**Equus caballus PABPC4 (Polyadenylate-binding protein)**

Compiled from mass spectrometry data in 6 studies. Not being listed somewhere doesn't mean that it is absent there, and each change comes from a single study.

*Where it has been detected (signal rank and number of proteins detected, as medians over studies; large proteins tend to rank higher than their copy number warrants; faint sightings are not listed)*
- right ventricle: #590 of 4600 (1 study)
- left ventricle: #590 of 3600 (2 studies, 470 to 700)
- myofibroblasts: #620 of 3200 (1 study)
- right atrium: #760 of 3900 (2 studies, 650 to 860)
- left atrium: #780 of 3100 (3 studies, 580 to 870)
- articular cartilage: #1100 of 3000 (1 study)
- superficial digital flexor tendon: #1800 of 4600 (1 study)
- common digital extensor tendon: #1600 of 3800 (1 study)
- deep digital flexor tendon: #1700 of 3900 (1 study)